Title: Mus musculus Zc3h18, Zinc finger CCCH domain-containing protein 18 [Q0P678] (entries 1 to 165 of 330)

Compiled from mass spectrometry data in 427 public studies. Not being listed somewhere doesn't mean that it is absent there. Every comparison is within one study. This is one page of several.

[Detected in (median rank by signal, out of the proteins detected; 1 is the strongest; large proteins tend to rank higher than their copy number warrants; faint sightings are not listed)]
KP-1 cells: #450 of 3600 (1 study)
colon epithelium (Mus musculus with Citrobacter rodentium): #710 of 6300 (1 study)
Neuro-2a cells: #1000 of 6900 (3 studies, 770 to 1600)
MH22a cells: #960 of 6300 (1 study)
lymph node T cells: #1000 of 7000 (1 study)
ML-1 cells: #1000 of 7000 (1 study)
naive CD8+ T cells: #870 of 4700 (2 studies, 680 to 1100)
KPK cells: #800 of 3700 (1 study)
MutuDC cells: #1100 of 6400 (1 study)
activated splenocytes: #1000 of 5000 (1 study)
T cells: #1100 of 6100 (3 studies, 1100 to 1600)
preCFU-E bone marrow progenitors: #1000 of 4400 (1 study)
mIMCD-3 cells: #1100 of 5100 (2 studies, 990 to 1300)
spinal cord stem cell cultures: #1100 of 4900 (1 study)
B16-F10 cells: #1400 of 7400 (1 study)
CD4+ T cells: #1400 of 7100 (7 studies, 360 to 2600)
RIL-175 cells: #730 of 1900 (1 study)
natural killer cells: #1100 of 4600 (1 study)
preMegE bone marrow progenitors: #1100 of 4200 (1 study)
spinal cord macrophages: #1600 of 8400 (1 study)
embryo head: #1500 of 7400 (1 study)
LLC cells: #1300 of 5500 (1 study)
mammary tumor cells: #940 of 2700 (1 study)
GT1-7 cells: #1200 of 4200 (1 study)
kidney medullary cells: #1200 of 4200 (1 study)
round spermatids: #1400 of 6100 (2 studies, 1300 to 1500)
orthotopic ovarian tumor: #570 of 930 (1 study)
activated CD4+ T cells: #1300 of 4600 (2 studies, 1200 to 1300)
CGR8 cells: #1500 of 6000 (1 study)
Hoxb8 progenitor cells: #1300 of 4800 (1 study)
leukemia stem cells: #1500 of 6100 (2 studies, 1300 to 1600)
blood progenitor cells: #1700 of 8300 (1 study)
Th17 cells: #1300 of 4600 (2 studies, 550 to 2100)
spleen B cells: #1500 of 5900 (2 studies, 1300 to 1700)
forebrain: #1700 of 7600 (1 study)
J774A.1 cells: #1500 of 5900 (1 study)
E0771 cells: #1500 of 6000 (1 study)
glomerular endothelial cells: #1300 of 4000 (1 study)
naive CD4+ T cells: #1200 of 3500 (4 studies, 700 to 1800)
CD8+ T cells: #1700 of 6500 (14 studies, middle half 1400 to 2200)
hepatocytes: #1700 of 6600 (3 studies, 1100 to 2000)
lung adenocarcinoma cells: #1600 of 5500 (1 study)
spermatocytes: #1800 of 7000 (1 study)
anterior presomitic mesoderm: #1900 of 7500 (1 study)
testis: #1800 of 6600 (6 studies, 1100 to 4500)
marginal zone B cells: #1600 of 4900 (1 study)
spleen T cells: #1300 of 3300 (1 study)
splenic marginal zone B cells: #1600 of 4900 (1 study)
Pfa1 cells: #1400 of 4100 (1 study)
inhibitory forebrain neurons: #1400 of 3800 (1 study)
cytotoxic T cells: #1800 of 6600 (5 studies, 1300 to 2300)
colon epithelial cells: #1600 of 4700 (5 studies, 900 to 2300)
NIH-3T3 cells: #1700 of 5300 (6 studies, 1300 to 2700)
B cells: #1800 of 6000 (3 studies, 770 to 2600)
lung tumor: #1700 of 5000 (2 studies, 1300 to 2000)
intestinal organoids: #1600 of 4600 (3 studies, 1400 to 3000)
MEF cells: #1700 of 5100 (1 study)
Ba/F3 cells: #1700 of 4900 (3 studies, 1600 to 2500)
diaphragm: #1900 of 6100 (1 study)
cancer-associated fibroblasts: #1800 of 5500 (1 study)
microglia: #1900 of 6100 (8 studies, middle half 1300 to 2500)
small intestine: #1800 of 5200 (1 study)
colon crypt stem cells: #990 of 1600 (1 study)
colon absorptive progenitor cells: #1000 of 1600 (1 study)
blastocyst: #1700 of 4400 (3 studies, 1600 to 2100)
mesangial cells: #1500 of 3500 (1 study)
induced regulatory T cells: #1600 of 3800 (1 study)
fibroblasts: #2000 of 6400 (2 studies, 1600 to 2400)
immortalized bone marrow-derived macrophages: #1800 of 4800 (4 studies, 1700 to 1900)
spinal cord neural stem cells: #1900 of 5400 (1 study)
embryonic stem cells: #1800 of 5000 (23 studies, middle half 1400 to 2300)
posterior presomitic mesoderm: #2200 of 7400 (1 study)
pre-B cells: #1400 of 3000 (2 studies, 990 to 1800)
head: #2000 of 5800 (1 study)
bone marrow monocytes: #1700 of 4100 (1 study)
skin fibroblasts: #1900 of 5400 (1 study)
BMA3.1A7 cells: #1900 of 5500 (1 study)
Hoxb8-FL cells: #1300 of 2600 (1 study)
blood basophils: #1600 of 3700 (1 study)
bone marrow neutrophils: #1600 of 3800 (2 studies, 1600 to 1700)
spermatogonia: #2000 of 5900 (2 studies, 1800 to 2300)
femur: #2100 of 6200 (1 study)
bone marrow pro/pre-B cells: #1700 of 4200 (1 study)
embryonic fibroblasts: #2100 of 6400 (21 studies, middle half 1600 to 2600)
intestine: #2300 of 7600 (3 studies, 1400 to 2500)
lung tumor-derived cells: #1200 of 1800 (1 study)
activated B cells: #2400 of 7800 (2 studies, 1400 to 3400)
somites: #2400 of 7500 (1 study)
pancreatic cancer cells: #2300 of 7100 (1 study)
Paneth cells (Mus musculus with Salmonella enterica): #1900 of 4600 (1 study)
forebrain excitatory neurons: #1900 of 4700 (1 study)
neural stem cells: #1800 of 4000 (3 studies, 1400 to 2000)
AML12 cells: #1800 of 4100 (3 studies, 1400 to 3000)
dentate gyrus granule cell layer: #1800 of 3700 (1 study)
γδT17 cells: #2200 of 6100 (1 study)
IMG microglial cells: #2500 of 7700 (2 studies, 1900 to 3200)
CLU177 cells: #1900 of 4100 (1 study)
cardiac outflow tract: #2300 of 6200 (1 study)
NCU10K cells: #1800 of 3600 (1 study)
Th2 cells: #2500 of 7200 (2 studies, 2000 to 3000)
liver sinusoidal endothelial cells: #2400 of 6500 (1 study)
Hoxb8-derived neutrophils: #1900 of 3900 (1 study)
pelvis: #2300 of 6100 (1 study)
BV-2 cells: #2300 of 6200 (3 studies, 1700 to 3000)
peritoneal exudate cells: #2100 of 4700 (1 study)
B16 cells: #2300 of 5600 (1 study)
AML cells: #2300 of 5600 (1 study)
Paneth cells: #2100 of 4600 (1 study)
LM3 cells: #2300 of 5800 (1 study)
cortical thymic epithelial cells: #1700 of 2900 (1 study)
ovary: #2600 of 6900 (2 studies, 2400 to 2800)
cortical neurons: #2300 of 5500 (5 studies, 960 to 2500)
gastruloids: #2200 of 5000 (1 study)
tenocytes: #2500 of 6200 (1 study)
MPC3 cells: #1600 of 2500 (1 study)
mast cells: #2600 of 6600 (1 study)
podocytes: #2400 of 5500 (2 studies, 1800 to 2900)
RAW264.7 cells: #2300 of 5100 (4 studies, 640 to 3200)
large intestine: #2800 of 7300 (1 study)
cortical GFP-negative cells: #2100 of 3900 (2 studies, 2000 to 2100)
RAW264.7 cells (Mus musculus with Streptococcus suis): #1800 of 2800 (1 study)
pluripotent stem cells: #2800 of 7000 (1 study)
peritoneal mast cells: #2300 of 4700 (1 study)
proximal colon: #2600 of 5900 (1 study)
Y1 cells: #2000 of 3400 (1 study)
thymus: #3100 of 7800 (3 studies, 1300 to 4700)
forearm bone: #2800 of 6400 (1 study)
distal colon: #2700 of 6000 (1 study)
primary myoblasts: #2500 of 5000 (2 studies, 1300 to 3600)
T-cell blasts: #2200 of 4100 (1 study)
neocortex: #2500 of 5100 (1 study)
cortical cultures: #1800 of 2700 (2 studies, 700 to 2900)
cortical neurons (Mus musculus with West Nile virus): #2400 of 4800 (1 study)
ileum: #2800 of 6100 (1 study)
embryonic cerebral cortex: #2600 of 5300 (1 study)
glomeruli: #3500 of 9700 (1 study)
lung neutrophils: #2300 of 4000 (2 studies, 2000 to 2500)
C2C12 cells: #2800 of 6100 (2 studies, 2700 to 2800)
blood myeloid cells: #2800 of 6000 (1 study)
intestinal crypts: #2300 of 3800 (2 studies, 2100 to 2400)
bone marrow-derived macrophages: #2900 of 6300 (6 studies, 1600 to 4200)
hepatoma cells: #3500 of 8600 (1 study)
lung fibroblasts: #3200 of 7100 (1 study)
gastric epithelial cells: #2500 of 4400 (1 study)
kidney: #3100 of 6600 (9 studies, middle half 2300 to 4300)
brain: #3000 of 6300 (14 studies, middle half 2300 to 3800)
embryo: #2800 of 5400 (2 studies, 2000 to 3500)
lineage-negative bone marrow cells: #2400 of 4000 (1 study)
liver: #2800 of 5700 (48 studies, middle half 2100 to 3600)
muscle stem cells: #2900 of 5900 (2 studies, 2000 to 3800)
liver endothelial cells: #2400 of 4100 (1 study)
hematopoietic progenitor cells: #3100 of 6600 (1 study)
small intestine epithelium: #2700 of 4900 (1 study)
neuroblastoma tumor: #3500 of 8200 (2 studies, 3000 to 4000)
spleen: #3300 of 7500 (9 studies, middle half 1600 to 3700)
osteoclasts: #2300 of 3400 (1 study)
NSC-34 cells: #3100 of 6300 (1 study)
bone marrow-derived dendritic cells: #2200 of 3200 (1 study)
brain endothelial cells: #2900 of 5500 (3 studies, 2100 to 4500)
retina: #2700 of 4800 (7 studies, 880 to 3900)
cerebral cortex: #3200 of 6700 (4 studies, 2900 to 4500)
liver-recruited macrophages: #2700 of 4600 (1 study)
small cell lung cancer cells: #3000 of 5700 (1 study)
macrophages: #2900 of 5500 (2 studies, 2000 to 3900)
striatum: #3600 of 8300 (2 studies)